== Proteins co-purifying with talin-1-GFP from human U2OS cells spread on fibronectin ==

Talin-1 is a large adhesion protein that binds integrin tails through its head domain, helps activate integrins, and links them to actin through its rod. GFP-tagged talin-1 or GFP alone was stably expressed in human U2OS osteosarcoma cells. The cells were allowed to spread on fibronectin for two hours, then GFP-Trap beads captured the tagged protein and its partners from detergent lysates. Proteins enriched with talin-1-GFP relative to GFP alone are candidate talin binding partners.

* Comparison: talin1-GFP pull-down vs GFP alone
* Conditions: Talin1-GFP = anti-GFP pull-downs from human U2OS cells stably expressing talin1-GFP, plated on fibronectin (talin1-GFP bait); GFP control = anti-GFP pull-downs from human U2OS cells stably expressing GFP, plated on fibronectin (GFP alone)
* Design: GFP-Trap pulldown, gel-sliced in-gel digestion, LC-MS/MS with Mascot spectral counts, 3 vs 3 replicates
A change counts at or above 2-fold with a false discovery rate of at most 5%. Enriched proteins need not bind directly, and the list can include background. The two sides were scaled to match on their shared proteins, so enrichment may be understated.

Of 1362 proteins tested, 4 were enriched.

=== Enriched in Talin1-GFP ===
* TLN1 [Q9Y490]  43x, 3/3 agree

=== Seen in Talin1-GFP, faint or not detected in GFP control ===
* RPS27A [P62979]  3/3 replicates
* KANK2 [Q63ZY3]  3/3 replicates
* TLN2 [Q9Y4G6]  3/3 replicates

KANK2 was recovered only with the talin bait, and it fits a known interaction: KANK proteins bind the talin rod and connect focal adhesions to cortical microtubule-targeting complexes. The talin-2 signal may partly come from peptides it shares with talin-1, because the two paralogues are highly similar. The ubiquitin-ribosomal fusion protein is less obviously related to adhesion and could be a nonspecific bead binder.